## L1TD1 LINE-1 type transposase domain-containing protein 1, Homo sapiens

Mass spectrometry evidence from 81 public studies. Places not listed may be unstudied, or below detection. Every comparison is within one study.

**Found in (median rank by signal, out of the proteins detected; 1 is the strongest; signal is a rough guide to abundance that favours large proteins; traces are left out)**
embryonic stem cells: rank 41 of 7100 (6 studies, 1 to 720)
stem cell-derived cerebral organoids: rank 52 of 5600 (1 study)
iPS cells: rank 80 of 3400 (5 studies, 42 to 490)
COR-L24 cells: rank 180 of 8500 (1 study)
H9 embryonic stem cells: rank 140 of 4600 (1 study)
induced pluripotent stem cells: rank 170 of 7000 (20 studies, middle half 110 to 260)
T-ALL cells: rank 210 of 7500 (1 study)
NT2-D1 cells: rank 190 of 4800 (1 study)
embryoid bodies: rank 240 of 7200 (1 study)
iPSC-derived cardiomyocyte differentiation culture: rank 220 of 4400 (1 study)
ChiPS4 cells: rank 200 of 3900 (1 study)
trophectoderm-like cells: rank 340 of 8600 (1 study)
pluripotent stem cells: rank 290 of 5600 (1 study)
iPSC-derived cardiac cells: rank 380 of 6800 (1 study)
NT2 cells: rank 440 of 6100 (2 studies, 200 to 670)
naive pluripotent stem cells: rank 380 of 4300 (1 study)
hESC-derived organoids: rank 500 of 7200 (1 study)
decidua: rank 270 of 1900 (1 study)
2102Ep cells: rank 380 of 3200 (1 study)
testis: rank 650 of 3900 (2 studies, 35 to 1300)
SiHa cells: rank 530 of 1400 (1 study)
trophoblast stem cells: rank 1200 of 5200 (2 studies, 1100 to 1200)
ALL-SIL cells: rank 1100 of 3300 (1 study)
iPSC-derived cardiomyocytes: rank 1500 of 6200 (3 studies, 930 to 2000)
iPSC-derived neurons: rank 1600 of 6300 (2 studies, 200 to 3100)
left atrial appendage: rank 1300 of 2200 (1 study)
D283 Med cells: rank 2600 of 9600 (1 study)
blastocyst: rank 2200 of 5800 (1 study)
iPSC-derived midbrain progenitor cells: rank 2500 of 6700 (1 study)
colorectal tumor: rank 2300 of 5100 (2 studies, 1100 to 3500)
iPSC-derived endothelial cells: rank 2800 of 6700 (1 study)
induced neurons: rank 3500 of 8700 (2 studies, 2300 to 4700)
BeWo b30 cells: rank 2400 of 4000 (1 study)
germinal vesicle oocytes: rank 3200 of 6000 (1 study)
placenta barrier model: rank 3700 of 7200 (1 study)
stem cell-derived islets: rank 3200 of 4700 (1 study)
transplanted colon organoids: rank 4200 of 6700 (1 study)
lentoid bodies: rank 5700 of 8700 (1 study)

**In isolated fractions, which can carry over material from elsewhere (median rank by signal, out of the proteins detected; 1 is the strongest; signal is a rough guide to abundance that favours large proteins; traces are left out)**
T47D cells, mitochondria: rank 76 of 2100 (1 study)
naive pluripotent stem cells, chromatin: rank 140 of 5600 (1 study)
NCCIT cells, membranes: rank 260 of 3400 (1 study)
MDA-MB-231 cells, mitochondria: rank 210 of 2100 (1 study)
induced pluripotent stem cells, mitochondria-enriched membranes: rank 420 of 3300 (1 study)
angular gyrus, sarkosyl-insoluble fraction: rank 530 of 4000 (1 study)
MCF-12F cells, mitochondria: rank 430 of 2100 (1 study)
iPSC-derived cortical neurons, insoluble fraction: rank 940 of 3200 (1 study)

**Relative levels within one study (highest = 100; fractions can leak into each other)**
induced pluripotent stem cells 100, embryoid bodies 20, foreskin fibroblasts 6
induced pluripotent stem cells 100, HT-29 cells 6, RKO cells 4
embryonic stem cells 100, embryoid bodies 29, foreskin fibroblasts 19
embryonic stem cells 100, embryoid bodies 43, foreskin fibroblasts 15
COR-L24 cells 100
2102Ep cells 100, embryonic stem cells 83
induced pluripotent stem cells 100, iPSC-derived endothelial cells 8
T47D cells mitochondria 100, MDA-MB-231 cells mitochondria 34, MCF-12F cells mitochondria 15

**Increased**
FAM134A/C double knockout vs wild type, in day-12 induced neurons derived from human H9 embryonic stem cells: 1.8-fold (n=3)
FAM134A/B/C triple knockout vs wild type, in day-12 induced neurons derived from human H9 embryonic stem cells: 1.8-fold (n=3)
FAM134A/B/C and TEX264 quadruple knockout vs wild type, in day-12 induced neurons derived from human H9 embryonic stem cells: 1.8-fold (n=3)
FAM134A/B/C, TEX264 and CCPG1 quintuple knockout vs wild type, in day-12 induced neurons derived from human H9 embryonic stem cells: 1.9-fold (n=3)
iPSC 201B7 vs parental dermal fibroblasts, in human induced pluripotent stem cells 201B7 vs human dermal fibroblasts HDF1388 in culture: quantified only in iPSC (n=3)
day 59 duct-like organoids vs day 13 pancreatic progenitors, in pancreatic cells differentiated in vitro from human embryonic stem cell line HUES8: 3.1-fold (n=3)
etoposide-resistant WERI-ETOR vs parental WERI-RB1, in human WERI-RB1 retinoblastoma cells: quantified only in WERI-ETOR (n=5)

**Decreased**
day 25 vs day 0 of differentiation, in human cerebral organoids derived from stem cells: 6.7-fold (n=4)
day 43 vs day 0 of differentiation, in human cerebral organoids derived from stem cells: 11-fold (n=4)
day 70 vs day 0 of differentiation, in human cerebral organoids derived from stem cells: 11-fold (n=4)
day 120 vs day 0 of differentiation, in human cerebral organoids derived from stem cells: 11-fold (n=4)
cortical organoids (IDMA medium) vs undifferentiated iPSCs, in 10-week cortical organoids differentiated from human induced pluripotent stem cells vs human induced pluripotent stem cells (UCLiOO017-A-1 line): quantified only in iPSC (n=3)
embryoid bodies vs iPSCs, in embryoid bodies differentiated from human hi12 iPSCs vs human hi12 induced pluripotent stem cells: 4.8-fold (n=3)
embryoid body differentiation vs undifferentiated stem cells, in embryoid bodies differentiated from human H9 embryonic stem cells vs human H9 embryonic stem cells: 3.4-fold (n=3)
embryoid body differentiation vs undifferentiated stem cells, in embryoid bodies differentiated from human HS980 embryonic stem cells vs human HS980 embryonic stem cells: 2.3-fold (n=3)
day 12 of hepatogenic differentiation vs day 0 undifferentiated, in human induced pluripotent stem cells undergoing hepatogenic differentiation: 91-fold (n=4)
induced hepatocytes vs iPSCs, both control, in induced hepatocytes differentiated from human iPSCs in culture vs human induced pluripotent stem cells: 9.4-fold (n=5)
Ngn2-induced neurons (18 days) vs hiPSCs, in human hiPSC-derived Ngn2-induced neurons vs human hiPSCs: 37-fold (n=2)
differentiation time point 10 vs time point 1, in human iPSC-derived NGN2-induced glutamatergic neurons: 11-fold (n=2)
day 1 vs day 0 of neuronal differentiation, in H9 human embryonic stem cells differentiating into induced neurons by NGN2 induction: 4.9-fold (n=2)
day 2 vs day 0 of neuronal differentiation, in H9 human embryonic stem cells differentiating into induced neurons by NGN2 induction: 13-fold (n=2)
day 4 vs day 0 of neuronal differentiation, in H9 human embryonic stem cells differentiating into induced neurons by NGN2 induction: 94-fold (n=2)
day 6 vs day 0 of neuronal differentiation, in H9 human embryonic stem cells differentiating into induced neurons by NGN2 induction: 330-fold (n=2); this study has 3 more such comparisons
9 days of differentiation vs undifferentiated iPSCs, in human iPSC-derived NGN2-induced glial-free excitatory neurons (igNeurons) differentiated from iPSCs: quantified only in iPSC day 0 (n=3)
day 40 neurons vs undifferentiated iPSCs, in human iPSC-derived NGN2-induced glial-free excitatory neurons (igNeurons) differentiated from iPSCs: 8900-fold (n=3)
day 7 of neuronal induction vs undifferentiated iPSCs, in human iPSC-derived cells carrying doxycycline-inducible NGN2, cultured feeder-free: 82-fold (n=3)
day 14 of neuronal induction vs undifferentiated iPSCs, in human iPSC-derived cells carrying doxycycline-inducible NGN2, cultured feeder-free: 72-fold (n=3)
day 60 vs day 5 of maturation, cTnC D65A mutant, in human iPSC-derived cardiomyocytes: 4.5-fold (n=3)
iPSC-derived endothelial cells (day 21) vs undifferentiated iPSCs, in human iPSC-derived endothelial cells vs human induced pluripotent stem cells: 12-fold (n=3)
day 17 of differentiation vs day 0, in human induced pluripotent stem cells differentiated into keratinocytes in culture: 15-fold (n=5)
passage 0 vs day 17 of differentiation, in human induced pluripotent stem cells differentiated into keratinocytes in culture: 1.6-fold (n=5)
day 3 of neuronal differentiation vs undifferentiated iPSCs, in human KOLF2.1J iPSCs differentiated into neurons in culture: 12-fold (n=5)
day 7 of neuronal differentiation vs undifferentiated iPSCs, in human KOLF2.1J iPSCs differentiated into neurons in culture: 20-fold (n=5)
day 10 of neuronal differentiation vs undifferentiated iPSCs, in human KOLF2.1J iPSCs differentiated into neurons in culture: 34-fold (n=5)
day 14 of neuronal differentiation vs undifferentiated iPSCs, in human KOLF2.1J iPSCs differentiated into neurons in culture: 60-fold (n=5); this study has 2 more such comparisons
day 1 vs day 0 of doxycycline-induced NGN3 differentiation, in human NGN3-inducible iPSC-derived neurons (NGN3m line) differentiated in culture: 2.2-fold (n=3)
day 3 vs day 0 of doxycycline-induced NGN3 differentiation, in human NGN3-inducible iPSC-derived neurons (NGN3m line) differentiated in culture: 14-fold (n=3)
day 5 vs day 0 of doxycycline-induced NGN3 differentiation, in human NGN3-inducible iPSC-derived neurons (NGN3m line) differentiated in culture: 13-fold (n=3)
day 4 of differentiation vs day 0 iPSCs, in human Ff-I01 iPSCs differentiated into hepatocyte-like cells in 2D culture: 1.5-fold (n=2)
day 7 of differentiation vs day 0 iPSCs, in human Ff-I01 iPSCs differentiated into hepatocyte-like cells in 2D culture: 1.7-fold (n=3)
day 9 of differentiation vs day 0 iPSCs, in human Ff-I01 iPSCs differentiated into hepatocyte-like cells in 2D culture: 5.5-fold (n=3)
day 11 of differentiation vs day 0 iPSCs, in human Ff-I01 iPSCs differentiated into hepatocyte-like cells in 2D culture: 15-fold (n=3); this study has 3 more such comparisons
differentiation time point 10 vs time point 1, in human iPSC-derived patterned motor neurons: 7.7-fold (n=2)
DNMT3L knockout vs wild type, in chromatin-enriched fraction of human H9 naive pluripotent stem cells: 1.8-fold (n=3)
neural progenitor cells vs pluripotent stem cells, in neural progenitor cells differentiated from human induced pluripotent stem cells vs human induced pluripotent stem cells: 1300-fold (n=6)
day 21 neural stem cells vs day 0 iPSCs, in 3D neural stem cell spheroids derived from human SBAD2 iPSCs by neural induction vs human SBAD2 induced pluripotent stem cells: 310-fold (n=5)
1 day vs 0 min of differentiation, in human pluripotent stem cells differentiating into cerebral organoids: 1.4-fold (n=4)
4 days vs 0 min of differentiation, in human pluripotent stem cells differentiating into cerebral organoids: 3.3-fold (n=4)
8 days vs 0 min of differentiation, in human pluripotent stem cells differentiating into cerebral organoids: 4.1-fold (n=4)
hypoxia vs normoxia, both at pH 6.4, in human SW1222 colorectal cancer cells: 2.8-fold (n=3)
acidic pH 6.4 vs pH 7.4, both in hypoxia, in human SW1222 colorectal cancer cells: 2.5-fold (n=3)
2% DMSO vs N2B27 medium without DMSO, in human naive pluripotent stem cells differentiated in 2D culture toward trophectoderm: 4-fold

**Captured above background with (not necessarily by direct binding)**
anti-FUS IP vs anti-Flag control IP, wild-type, arsenite-stressed, in immunoprecipitates from human induced pluripotent stem cells: 2.3-fold (n=3)
anti-ORF1p pull-down vs mouse IgG pull-down, in pull-downs from Krukenberg carcinoma tumor tissue (ovary) of a patient, second affinity capture set with RNasin: quantified only in anti-ORF1p (n=3)
anti-PUM2 co-IP vs anti-IgG co-IP, with RNase A, in antibody co-immunoprecipitates from human TCam-2 cells: quantified only in PUM2 co-IP (n=2)
L1TD1-GFP pull-down vs GFP alone, in anti-GFP pull-downs from human patient-derived USP7-ATRT atypical teratoid rhabdoid tumor cells: quantified only in L1TD1-GFP (n=3)

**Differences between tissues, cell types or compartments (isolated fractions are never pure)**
embryonal carcinoma cells vs foreskin fibroblasts, in Homo sapiens: quantified only in EC cells (n=3)
embryonic stem cells vs foreskin fibroblasts, in Homo sapiens: quantified only in hESCs (n=3)
fibroblasts vs embryonic stem cells, in Homo sapiens: 5.4-fold lower (n=3)
fibroblasts vs iPSCs, in Homo sapiens: 15-fold lower (n=3)
foreskin fibroblasts vs H9 embryonic stem cells, in Homo sapiens: 5.2-fold lower (n=3)
foreskin fibroblasts vs HS980 embryonic stem cells, in Homo sapiens: 6.5-fold lower (n=3)
HT-29 cells vs iPSCs, in Homo sapiens: 15-fold lower (n=3)
HUVECs vs iPSCs, in Homo sapiens: quantified only in iPSC (n=3)
hiPS cells vs HEK293 cells, both carrying inducible KRAB-dCas9, in Homo sapiens: 220-fold higher (n=3)
RKO cells vs iPSCs, in Homo sapiens: 25-fold lower (n=3)

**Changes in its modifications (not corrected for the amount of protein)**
S143 phosphorylation (Q5T7N2): 4 days vs 0 min of differentiation, in human pluripotent stem cells differentiating into cerebral organoids: 1.7-fold lower (n=4)
S143 phosphorylation (Q5T7N2): 8 days vs 0 min of differentiation, in human pluripotent stem cells differentiating into cerebral organoids: 1.7-fold lower (n=4)
S154 phosphorylation (Q5T7N2): 4 days vs 0 min of differentiation, in human pluripotent stem cells differentiating into cerebral organoids: 2.6-fold lower (n=4)
S154 phosphorylation (Q5T7N2): 8 days vs 0 min of differentiation, in human pluripotent stem cells differentiating into cerebral organoids: 3.2-fold lower (n=4)
S2 phosphorylation (Q5T7N2): 4 days vs 0 min of differentiation, in human pluripotent stem cells differentiating into cerebral organoids: 1.4-fold lower (n=4)
S2 phosphorylation (Q5T7N2): 8 days vs 0 min of differentiation, in human pluripotent stem cells differentiating into cerebral organoids: 1.7-fold lower (n=4)
S298 phosphorylation (Q5T7N2): 4 days vs 0 min of differentiation, in human pluripotent stem cells differentiating into cerebral organoids: 3.1-fold lower (n=4)
S298 phosphorylation (Q5T7N2): 8 days vs 0 min of differentiation, in human pluripotent stem cells differentiating into cerebral organoids: 4.7-fold lower (n=4)
S496 phosphorylation (Q5T7N2): 1 day vs 0 min of differentiation, in human pluripotent stem cells differentiating into cerebral organoids: 1.6-fold lower (n=4)
S496 phosphorylation (Q5T7N2): 4 days vs 0 min of differentiation, in human pluripotent stem cells differentiating into cerebral organoids: 2.8-fold lower (n=4)
S496 phosphorylation (Q5T7N2): 8 days vs 0 min of differentiation, in human pluripotent stem cells differentiating into cerebral organoids: 3.4-fold lower (n=4)
S518 phosphorylation (Q5T7N2): 1 day vs 0 min of differentiation, in human pluripotent stem cells differentiating into cerebral organoids: 1.9-fold lower (n=4)
S518 phosphorylation (Q5T7N2): 4 days vs 0 min of differentiation, in human pluripotent stem cells differentiating into cerebral organoids: 5.8-fold lower (n=4)
S518 phosphorylation (Q5T7N2): 8 days vs 0 min of differentiation, in human pluripotent stem cells differentiating into cerebral organoids: 7-fold lower (n=4)
S557 phosphorylation (Q5T7N2): 4 days vs 0 min of differentiation, in human pluripotent stem cells differentiating into cerebral organoids: 2-fold lower (n=4)
S557 phosphorylation (Q5T7N2): 8 days vs 0 min of differentiation, in human pluripotent stem cells differentiating into cerebral organoids: 2-fold lower (n=4)
S561 phosphorylation (Q5T7N2): 1 day vs 0 min of differentiation, in human pluripotent stem cells differentiating into cerebral organoids: 1.7-fold lower (n=4)
S561 phosphorylation (Q5T7N2): 4 days vs 0 min of differentiation, in human pluripotent stem cells differentiating into cerebral organoids: 3.9-fold lower (n=4)
S561 phosphorylation (Q5T7N2): 8 days vs 0 min of differentiation, in human pluripotent stem cells differentiating into cerebral organoids: 4.2-fold lower (n=4)
S565 phosphorylation (Q5T7N2): 1 day vs 0 min of differentiation, in human pluripotent stem cells differentiating into cerebral organoids: 1.6-fold lower (n=4)
S565 phosphorylation (Q5T7N2): 4 days vs 0 min of differentiation, in human pluripotent stem cells differentiating into cerebral organoids: 3.4-fold lower (n=4)
S565 phosphorylation (Q5T7N2): 8 days vs 0 min of differentiation, in human pluripotent stem cells differentiating into cerebral organoids: 3.2-fold lower (n=4)
S573 phosphorylation (Q5T7N2): 1 day vs 0 min of differentiation, in human pluripotent stem cells differentiating into cerebral organoids: 1.3-fold lower (n=4)
S573 phosphorylation (Q5T7N2): 4 days vs 0 min of differentiation, in human pluripotent stem cells differentiating into cerebral organoids: 3.3-fold lower (n=4)
S573 phosphorylation (Q5T7N2): 8 days vs 0 min of differentiation, in human pluripotent stem cells differentiating into cerebral organoids: 3.7-fold lower (n=4)
S737 phosphorylation (Q5T7N2): 4 days vs 0 min of differentiation, in human pluripotent stem cells differentiating into cerebral organoids: 2.2-fold lower (n=4)
S737 phosphorylation (Q5T7N2): 8 days vs 0 min of differentiation, in human pluripotent stem cells differentiating into cerebral organoids: 2.3-fold lower (n=4)
S797 phosphorylation (Q5T7N2): 4 days vs 0 min of differentiation, in human pluripotent stem cells differentiating into cerebral organoids: 1.7-fold lower (n=4)
S797 phosphorylation (Q5T7N2): 8 days vs 0 min of differentiation, in human pluripotent stem cells differentiating into cerebral organoids: 1.8-fold lower (n=4)
T149 phosphorylation (Q5T7N2): 8 days vs 0 min of differentiation, in human pluripotent stem cells differentiating into cerebral organoids: 2.1-fold lower (n=4)
T575 phosphorylation (Q5T7N2): 1 day vs 0 min of differentiation, in human pluripotent stem cells differentiating into cerebral organoids: 1.5-fold lower (n=4)
T575 phosphorylation (Q5T7N2): 4 days vs 0 min of differentiation, in human pluripotent stem cells differentiating into cerebral organoids: 3.8-fold lower (n=4)
T575 phosphorylation (Q5T7N2): 8 days vs 0 min of differentiation, in human pluripotent stem cells differentiating into cerebral organoids: 4.8-fold lower (n=4)
T603 phosphorylation (Q5T7N2): 4 days vs 0 min of differentiation, in human pluripotent stem cells differentiating into cerebral organoids: 1.9-fold lower (n=4)
T603 phosphorylation (Q5T7N2): 8 days vs 0 min of differentiation, in human pluripotent stem cells differentiating into cerebral organoids: 1.7-fold lower (n=4)
Y513 phosphorylation (Q5T7N2): 1 day vs 0 min of differentiation, in human pluripotent stem cells differentiating into cerebral organoids: 2.1-fold lower (n=4)
Y513 phosphorylation (Q5T7N2): 4 days vs 0 min of differentiation, in human pluripotent stem cells differentiating into cerebral organoids: 6.2-fold lower (n=4)
Y513 phosphorylation (Q5T7N2): 8 days vs 0 min of differentiation, in human pluripotent stem cells differentiating into cerebral organoids: 7.6-fold lower (n=4)